## Proximity partners of human PRICKLE2 in HEK293 T-REx cells by miniTurboID biotinylation (rows 1–194 of 778)

PRICKLE2 is one of the human Prickle paralogs, LIM-domain proteins that act in the Wnt/planar cell polarity pathway alongside VANGL, Frizzled and Dishevelled. HEK293 T-REx cells inducibly expressed PRICKLE2 fused to the miniTurboID biotin ligase and were labelled with biotin. Streptavidin-captured proteins were compared with those from cells expressing the ligase alone.

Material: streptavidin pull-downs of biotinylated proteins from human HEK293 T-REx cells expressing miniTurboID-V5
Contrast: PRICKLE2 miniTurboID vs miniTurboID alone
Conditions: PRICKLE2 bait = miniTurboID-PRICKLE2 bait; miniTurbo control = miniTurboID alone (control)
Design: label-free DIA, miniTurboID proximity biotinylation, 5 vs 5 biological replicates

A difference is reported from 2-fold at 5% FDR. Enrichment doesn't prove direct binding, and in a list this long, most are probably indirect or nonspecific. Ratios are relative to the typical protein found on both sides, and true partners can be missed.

Of 4024 proteins tested, 778 were enriched.

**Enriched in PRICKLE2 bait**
MCC – Colorectal mutant cancer protein [79-fold, 5/5 agree, q=8e-09]
MCTP2 – Multiple C2 and transmembrane domain-containing protein 2 [24-fold, 5/5 agree, q=3e-07]
VANGL2 – Vang-like protein 2 [23-fold, 5/5 agree, q=3e-07]
PLEKHA7 – Pleckstrin homology domain-containing family A member 7 [20-fold, 5/5 agree, q=7e-08]
VANGL1 – Vang-like protein 1 [14-fold, 5/5 agree, q=1e-06]
PHLDB2 – Pleckstrin homology-like domain family B member 2 [14-fold, 5/5 agree, q=2e-07]
RASAL2 – Ras GTPase-activating protein nGAP [12-fold, 5/5 agree, q=2e-06]
TANC2 – Protein TANC2 [11-fold, 5/5 agree, q=7e-07]
MINK1 – Misshapen-like kinase 1 [11-fold, 5/5 agree, q=7e-08]
ATN1 – Atrophin-1 [8.7-fold, 5/5 agree, q=1e-08]
KIF26B – Kinesin-like protein KIF26B [8.5-fold, 5/5 agree, q=1e-05]
CARM1 – Histone-arginine methyltransferase CARM1 [8.4-fold, 5/5 agree, q=2e-06]
ERBIN – Erbin [7.4-fold, 5/5 agree, q=3e-06]
BIRC2 – Baculoviral IAP repeat-containing protein 2 [7.4-fold, 5/5 agree, q=3e-07]
LRRC7/ERBIN – Leucine-rich repeat-containing protein 7 [7.3-fold, 5/5 agree, q=2e-06]
PKP4 – Plakophilin-4 [7.3-fold, 5/5 agree, q=1e-06]
ATP13A1 – Endoplasmic reticulum transmembrane helix translocase [7.2-fold, 5/5 agree, q=3e-07]
SYVN1 – E3 ubiquitin-protein ligase synoviolin [7.2-fold, 5/5 agree, q=0.0005]
SERPINE2 – Glia-derived nexin [7.1-fold, 5/5 agree, q=2e-05]
BCR – Breakpoint cluster region protein [7-fold, 5/5 agree, q=9e-06]
TANC1 – Protein TANC1 [6.5-fold, 5/5 agree, q=1e-05]
TMED4 – Transmembrane emp24 domain-containing protein 4 [6.4-fold, 5/5 agree, q=4e-06]
ERMP1 – Endoplasmic reticulum metallopeptidase 1 [6.4-fold, 5/5 agree, q=3e-06]
ZFP90 – Zinc finger protein 90 homolog [6.3-fold, 5/5 agree, q=6e-05]
PRADC1 – Protease-associated domain-containing protein 1 [6.3-fold, 5/5 agree, q=6e-08]
PLCH1 – 1-phosphatidylinositol 4,5-bisphosphate phosphodiesterase eta-1 [6.2-fold, 5/5 agree, q=1e-05]
RAB32 – Ras-related protein Rab-32 [6.1-fold, 5/5 agree, q=2e-06]
NFATC4 – Nuclear factor of activated T-cells, cytoplasmic 4 [6.1-fold, 5/5 agree, q=3e-06]
ISOC2 – Isochorismatase domain-containing protein 2 [5.9-fold, 5/5 agree, q=0.0001]
HIPK2 – Homeodomain-interacting protein kinase 2 [5.8-fold, 5/5 agree, q=3e-06]
NUDT16L1 – Tudor-interacting repair regulator protein [5.8-fold, 5/5 agree, q=1e-07]
TMEM259 – Membralin [5.8-fold, 5/5 agree, q=5e-06]
CERS5 – Ceramide synthase 5 [5.8-fold, 5/5 agree, q=2e-05]
ZNF765 – Zinc finger protein 765 [5.8-fold, 4/4 agree, q=0.0001]
DNAJB2 – DnaJ homolog subfamily B member 2 [5.7-fold, 5/5 agree, q=0.0001]
LMAN1 – Protein ERGIC-53 [5.7-fold, 5/5 agree, q=2e-06]
DNPEP – Aspartyl aminopeptidase [5.7-fold, 5/5 agree, q=1e-05]
RNF216 – E3 ubiquitin-protein ligase RNF216 [5.6-fold, 5/5 agree, q=0.0005]
COL1A1 – Collagen alpha-1(I) chain [5.6-fold, 5/5 agree, q=0.004]
RERE – Arginine-glutamic acid dipeptide repeats protein [5.5-fold, 5/5 agree, q=2e-06]
MCCC2 – Methylcrotonoyl-CoA carboxylase beta chain, mitochondrial [5.4-fold, 5/5 agree, q=2e-05]
PC – Pyruvate carboxylase, mitochondrial [5.4-fold, 5/5 agree, q=3e-06]
TMEM175 – Endosomal/lysosomal proton channel TMEM175 [5.3-fold, 5/5 agree, q=3e-05]
NID1 – Nidogen-1 [5.3-fold, 5/5 agree, q=5e-07]
ACSS1 – Acetyl-coenzyme A synthetase 2-like, mitochondrial [5.2-fold, 5/5 agree, q=2e-05]
PDZRN3 – E3 ubiquitin-protein ligase PDZRN3 [5.1-fold, 5/5 agree, q=0.004]
DLG5 – Disks large homolog 5 [5.1-fold, 5/5 agree, q=0.0008]
CGNL1 – Cingulin-like protein 1 [5.1-fold, 5/5 agree, q=3e-05]
AUTS2 – Autism susceptibility gene 2 protein [5.1-fold, 5/5 agree, q=6e-07]
EPHA7 – Ephrin type-A receptor 7 [5-fold, 4/4 agree, q=1e-06]
PCK2 – Phosphoenolpyruvate carboxykinase [GTP], mitochondrial [5-fold, 5/5 agree, q=0.0004]
LTA4H – Leukotriene A-4 hydrolase [4.9-fold, 5/5 agree, q=2e-06]
FBRSL1 – Fibrosin-1-like protein [4.9-fold, 5/5 agree, q=7e-08]
L3HYPDH – Trans-3-hydroxy-L-proline dehydratase [4.9-fold, 5/5 agree, q=3e-06]
FN3KRP – Ketosamine-3-kinase [4.9-fold, 5/5 agree, q=8e-05]
CALR – Calreticulin [4.9-fold, 5/5 agree, q=8e-07]
DROSHA – Ribonuclease 3 [4.9-fold, 5/5 agree, q=2e-07]
HNRNPH1 – Heterogeneous nuclear ribonucleoprotein H [4.9-fold, 5/5 agree, q=9e-07]
SYNGR2 – Synaptogyrin-2 [4.8-fold, 5/5 agree, q=6e-05]
EI24 – Etoposide-induced protein 2.4 homolog [4.8-fold, 5/5 agree, q=6e-07]
MT2A/MT1G/MT1X – Metallothionein-2 [4.8-fold, 5/5 agree, q=7e-06]
DGAT1 – Diacylglycerol O-acyltransferase 1 [4.7-fold, 5/5 agree, q=0.0005]
OGDH – 2-oxoglutarate dehydrogenase complex component E1 [4.7-fold, 5/5 agree, q=0.0002]
ALG3 – Dol-P-Man:Man(5)GlcNAc(2)-PP-Dol alpha-1,3-mannosyltransferase [4.7-fold, 5/5 agree, q=2e-06]
PLEKHA6 – Pleckstrin homology domain-containing family A member 6 [4.7-fold, 5/5 agree, q=2e-05]
TRO – Trophinin [4.6-fold, 5/5 agree, q=3e-05]
FDXR – NADPH:adrenodoxin oxidoreductase, mitochondrial [4.6-fold, 5/5 agree, q=3e-05]
STRADB – STE20-related kinase adapter protein beta [4.6-fold, 5/5 agree, q=6e-06]
ATP6V0D1 – V-type proton ATPase subunit d 1 [4.5-fold, 5/5 agree, q=6e-06]
iRT-fusion-cRAP – iRT_Fusion [4.5-fold, 5/5 agree, q=8e-06]
CDC20 – Cell division cycle protein 20 homolog [4.5-fold, 5/5 agree, q=0.0005]
ANXA7 – Annexin A7 [4.5-fold, 5/5 agree, q=3e-05]
SP1 – Transcription factor Sp1 [4.4-fold, 5/5 agree, q=3e-05]
TAB2 – TGF-beta-activated kinase 1 and MAP3K7-binding protein 2 [4.4-fold, 5/5 agree, q=1e-07]
XIAP – E3 ubiquitin-protein ligase XIAP [4.4-fold, 5/5 agree, q=1e-07]
POMT2 – Protein O-mannosyl-transferase 2 [4.4-fold, 5/5 agree, q=4e-05]
CERS6 – Ceramide synthase 6 [4.4-fold, 5/5 agree, q=6e-07]
TM9SF4 – Transmembrane 9 superfamily member 4 [4.4-fold, 5/5 agree, q=2e-06]
SARS2 – Serine--tRNA ligase, mitochondrial [4.3-fold, 5/5 agree, q=0.0001]
SP3 – Transcription factor Sp3 [4.3-fold, 5/5 agree, q=5e-06]
TMEM201 – Transmembrane protein 201 [4.3-fold, 5/5 agree, q=5e-05]
PCCB – Propionyl-CoA carboxylase beta chain, mitochondrial [4.3-fold, 5/5 agree, q=2e-05]
MIB2 – E3 ubiquitin-protein ligase MIB2 [4.3-fold, 5/5 agree, q=1e-05]
MT-ND4 – NADH-ubiquinone oxidoreductase chain 4 [4.3-fold, 5/5 agree, q=4e-05]
AGPS – Alkyldihydroxyacetonephosphate synthase, peroxisomal [4.3-fold, 5/5 agree, q=5e-07]
ALG10 – Dol-P-Glc:Glc(2)Man(9)GlcNAc(2)-PP-Dol alpha-1,2-glucosyltransferase [4.3-fold, 5/5 agree, q=1e-05]
ERLEC1 – Endoplasmic reticulum lectin 1 [4.3-fold, 5/5 agree, q=4e-07]
TM9SF2 – Transmembrane 9 superfamily member 2 [4.2-fold, 5/5 agree, q=1e-07]
ROBO1 – Roundabout homolog 1 [4.2-fold, 4/4 agree, q=0.02]
PKP2 – Plakophilin-2 [4.2-fold, 5/5 agree, q=2e-06]
RFT1 – Man(5)GlcNAc(2)-PP-dolichol translocation protein RFT1 [4.2-fold, 5/5 agree, q=5e-06]
CTSB – Cathepsin B [4.1-fold, 5/5 agree, q=0.001]
MBOAT7 – Membrane-bound acylglycerophosphatidylinositol O-acyltransferase MBOAT7 [4.1-fold, 5/5 agree, q=2e-05]
EPB41L1 – Band 4.1-like protein 1 [4.1-fold, 5/5 agree, q=6e-05]
USP54 – Ubiquitin carboxyl-terminal hydrolase 54 [4.1-fold, 5/5 agree, q=1e-05]
ALDH1B1 – Aldehyde dehydrogenase X, mitochondrial [4.1-fold, 5/5 agree, q=6e-05]
SHKBP1 – SH3KBP1-binding protein 1 [4.1-fold, 5/5 agree, q=1e-06]
CYP4X1 – Cytochrome P450 4X1 [4.1-fold, 5/5 agree, q=7e-06]
TMEM39B – Transmembrane protein 39B [4.1-fold, 5/5 agree, q=9e-07]
ADAM10 – Disintegrin and metalloproteinase domain-containing protein 10 [4.1-fold, 5/5 agree, q=2e-06]
POLD2 – DNA polymerase delta subunit 2 [4.1-fold, 5/5 agree, q=6e-07]
JAGN1 – Protein jagunal homolog 1 [4-fold, 5/5 agree, q=1e-05]
HDAC4 – Histone deacetylase 4 [4-fold, 5/5 agree, q=5e-07]
STOX2 – Storkhead-box protein 2 [4-fold, 3/3 agree, q=0.0004]
TBC1D31 – TBC1 domain family member 31 [4-fold, 4/4 agree, q=0.004]
PEX11B – Peroxisomal membrane protein 11B [4-fold, 5/5 agree, q=9e-06]
ADAMTS1 – A disintegrin and metalloproteinase with thrombospondin motifs 1 [4-fold, 5/5 agree, q=9e-07]
KIRREL1 – Kin of IRRE-like protein 1 [4-fold, 5/5 agree, q=2e-05]
ABI1 – Abl interactor 1 [3.9-fold, 5/5 agree, q=7e-07]
FADS1 – Acyl-CoA (8-3)-desaturase [3.9-fold, 5/5 agree, q=2e-07]
KBTBD11 – Kelch repeat and BTB domain-containing protein 11 [3.9-fold, 5/5 agree, q=0.0003]
TRIM37 – E3 ubiquitin-protein ligase TRIM37 [3.9-fold, 5/5 agree, q=0.001]
USP31 – Ubiquitin carboxyl-terminal hydrolase 31 [3.9-fold, 3/3 agree, q=0.004]
TUBA4A/TUBA3E/TUBA1A – Tubulin alpha-4A chain [3.9-fold, 5/5 agree, q=4e-06]
CLSTN3 – Calsyntenin-3 [3.9-fold, 5/5 agree, q=2e-05]
PTPN14 – Tyrosine-protein phosphatase non-receptor type 14 [3.9-fold, 5/5 agree, q=2e-05]
SLC27A3 – Long-chain fatty acid transport protein 3 [3.9-fold, 5/5 agree, q=4e-07]
TXNDC5 – Thioredoxin domain-containing protein 5 [3.9-fold, 5/5 agree, q=3e-05]
CTBP2 – C-terminal-binding protein 2 [3.9-fold, 5/5 agree, q=7e-06]
TMEM94 – Transmembrane protein 94 [3.9-fold, 5/5 agree, q=0.0008]
PTGR1 – Prostaglandin reductase 1 [3.8-fold, 5/5 agree, q=1e-05]
ACOT9 – Acyl-coenzyme A thioesterase 9, mitochondrial [3.8-fold, 5/5 agree, q=4e-05]
DCAF7 – DDB1- and CUL4-associated factor 7 [3.8-fold, 5/5 agree, q=2e-06]
GFM2 – Ribosome-releasing factor 2, mitochondrial [3.8-fold, 5/5 agree, q=5e-05]
PKM – Pyruvate kinase PKM [3.8-fold, 5/5 agree, q=0.0003]
NPEPPS – Puromycin-sensitive aminopeptidase [3.8-fold, 5/5 agree, q=2e-06]
PPP2CB – Serine/threonine-protein phosphatase 2A catalytic subunit beta isoform [3.8-fold, 5/5 agree, q=7e-06]
LATS2 – Serine/threonine-protein kinase LATS2 [3.8-fold, 5/5 agree, q=0.0001]
LCLAT1 – Lysocardiolipin acyltransferase 1 [3.8-fold, 5/5 agree, q=6e-06]
PCID2 – PCI domain-containing protein 2 [3.8-fold, 5/5 agree, q=4e-06]
KCMF1 – E3 ubiquitin-protein ligase KCMF1 [3.7-fold, 5/5 agree, q=1e-06]
SCRIB – Protein scribble homolog [3.7-fold, 5/5 agree, q=0.0007]
VRK1 – Serine/threonine-protein kinase VRK1 [3.7-fold, 5/5 agree, q=3e-05]
TUBB2A/TUBB2B – Tubulin beta-2A chain [3.7-fold, 5/5 agree, q=9e-07]
KPNB1 – Importin subunit beta-1 [3.7-fold, 5/5 agree, q=0.0009]
MTPAP – Poly(A) RNA polymerase, mitochondrial [3.7-fold, 5/5 agree, q=1e-06]
ATP6V0A1 – V-type proton ATPase 116 kDa subunit a 1 [3.7-fold, 5/5 agree, q=5e-07]
PSMF1 – Proteasome inhibitor PI31 subunit [3.7-fold, 5/5 agree, q=4e-07]
CRBN – Protein cereblon [3.7-fold, 5/5 agree, q=4e-05]
FARSB – Phenylalanine--tRNA ligase beta subunit [3.6-fold, 5/5 agree, q=2e-06]
PLEKHA5 – Pleckstrin homology domain-containing family A member 5 [3.6-fold, 5/5 agree, q=0.0002]
PPIA – Peptidyl-prolyl cis-trans isomerase A [3.6-fold, 5/5 agree, q=3e-07]
UQCRC1 – Cytochrome b-c1 complex subunit 1, mitochondrial [3.6-fold, 5/5 agree, q=2e-06]
RUNX3 – Runt-related transcription factor 3 [3.6-fold, 5/5 agree, q=8e-06]
AHR – Aryl hydrocarbon receptor [3.6-fold, 5/5 agree, q=2e-05]
PPP4R4 – Serine/threonine-protein phosphatase 4 regulatory subunit 4 [3.6-fold, 5/5 agree, q=0.0004]
RDH11 – Retinol dehydrogenase 11 [3.6-fold, 5/5 agree, q=5e-06]
DAZAP1 – DAZ-associated protein 1 [3.6-fold, 5/5 agree, q=5e-06]
IDH3A – Isocitrate dehydrogenase [NAD] subunit alpha, mitochondrial [3.5-fold, 5/5 agree, q=2e-05]
GMDS – GDP-mannose 4,6 dehydratase [3.5-fold, 5/5 agree, q=0.0002]
ANKRD26 – Ankyrin repeat domain-containing protein 26 [3.5-fold, 5/5 agree, q=0.001]
FBXO17 – F-box only protein 17 [3.5-fold, 4/4 agree, q=0.0004]
AMFR – E3 ubiquitin-protein ligase AMFR [3.5-fold, 5/5 agree, q=4e-06]
ABCB1 – ATP-dependent translocase ABCB1 [3.5-fold, 5/5 agree, q=5e-07]
SFXN4 – Sideroflexin-4 [3.5-fold, 5/5 agree, q=2e-05]
ACOT7 – Cytosolic acyl coenzyme A thioester hydrolase [3.5-fold, 5/5 agree, q=1e-05]
TOMM40 – Mitochondrial import receptor subunit TOM40 homolog [3.5-fold, 5/5 agree, q=2e-05]
SUN1 – SUN domain-containing protein 1 [3.5-fold, 5/5 agree, q=5e-05]
LCMT2 – tRNA wybutosine-synthesizing protein 4 [3.5-fold, 5/5 agree, q=1e-05]
ZNF566 – Zinc finger protein 566 [3.5-fold, 5/5 agree, q=0.0005]
TMEM33 – Transmembrane protein 33 [3.5-fold, 5/5 agree, q=3e-07]
RMC1 – Regulator of MON1-CCZ1 complex [3.4-fold, 5/5 agree, q=1e-05]
RICTOR – Rapamycin-insensitive companion of mTOR [3.4-fold, 5/5 agree, q=0.0003]
TUBA3E/TUBA1A – Tubulin alpha-3E chain [3.4-fold, 5/5 agree, q=3e-07]
MTHFD1 – C-1-tetrahydrofolate synthase, cytoplasmic [3.4-fold, 5/5 agree, q=1e-06]
CLTC – Clathrin heavy chain 1 [3.4-fold, 5/5 agree, q=4e-05]
ACADSB – Short/branched chain specific acyl-CoA dehydrogenase, mitochondrial [3.4-fold, 5/5 agree, q=2e-05]
FAHD2A – Oxaloacetate tautomerase FAHD2A, mitochondrial [3.4-fold, 5/5 agree, q=3e-05]
ARL6IP4 – ADP-ribosylation factor-like protein 6-interacting protein 4 [3.4-fold, 5/5 agree, q=1e-05]
TUBG1 – Tubulin gamma-1 chain [3.4-fold, 5/5 agree, q=2e-06]
RPUSD3 – Mitochondrial mRNA pseudouridine synthase RPUSD3 [3.4-fold, 5/5 agree, q=3e-05]
MLST8 – Target of rapamycin complex subunit LST8 [3.4-fold, 5/5 agree, q=2e-05]
S100A8 – Protein S100-A8 [3.4-fold, 5/5 agree, q=0.002]
HADHA – Trifunctional enzyme subunit alpha, mitochondrial [3.4-fold, 5/5 agree, q=2e-05]
TTLL12 – Tubulin--tyrosine ligase-like protein 12 [3.4-fold, 5/5 agree, q=3e-06]
KIF24 – Kinesin-like protein KIF24 [3.4-fold, 4/4 agree, q=0.03]
TMED3 – Transmembrane emp24 domain-containing protein 3 [3.4-fold, 5/5 agree, q=5e-06]
RDH14 – Retinol dehydrogenase 14 [3.4-fold, 5/5 agree, q=2e-05]

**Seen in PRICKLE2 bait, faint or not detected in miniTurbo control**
PRICKLE2 – Prickle-like protein 2 [5/5 replicates]
RUNX2 – Runt-related transcription factor 2 [4/5 replicates]
INAVA – Innate immunity activator protein [5/5 replicates]
HROB – Homologous recombination OB-fold protein [4/5 replicates]
ATP6V0A2 – V-type proton ATPase 116 kDa subunit a 2 [5/5 replicates]
PORCN – Protein-serine O-palmitoleoyltransferase porcupine [4/5 replicates]
WT1 – Wilms tumor protein [5/5 replicates]
PDP1 – [Pyruvate dehydrogenase [acetyl-transferring]]-phosphatase 1, mitochondrial [5/5 replicates]
OAS3 – 2'-5'-oligoadenylate synthase 3 [5/5 replicates]
GGCT – Gamma-glutamylcyclotransferase [4/5 replicates]
MEX3C – RNA-binding E3 ubiquitin-protein ligase MEX3C [5/5 replicates]
B3GALT6 – Beta-1,3-galactosyltransferase 6 [5/5 replicates]
AMER1 – APC membrane recruitment protein 1 [4/5 replicates]
MIPEP – Mitochondrial intermediate peptidase [5/5 replicates]
MLYCD – Malonyl-CoA decarboxylase, mitochondrial [5/5 replicates]
DACT3 – Dapper homolog 3 [4/5 replicates]

MCC is the most enriched protein by a wide margin, and VANGL2 and VANGL1 are also strongly enriched. Junction-associated proteins such as PLEKHA7, PKP4 and ERBIN are also prominent. These are proximity labels from an overexpressed fusion and include transient neighbours as well as direct binders.